## XP_003125080.1 (sepiapterin reductase) in Sus scrofa

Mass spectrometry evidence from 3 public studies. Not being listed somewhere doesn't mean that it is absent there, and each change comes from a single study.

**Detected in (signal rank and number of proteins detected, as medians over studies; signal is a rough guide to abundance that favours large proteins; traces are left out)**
* triceps brachii muscle | #200 of 950 (1 study)
* biceps femoris muscle | #210 of 910 (1 study)
* skeletal muscle | #380 of 1800 (2 studies, 330 to 440)
* skeletal muscle (thigh) | #480 of 1700 (1 study)
* muscle satellite cells | #650 of 2700 (1 study)
* skeletal muscle (upper arm) | #510 of 1600 (1 study)
* heart | #480 of 1300 (2 studies, 420 to 540)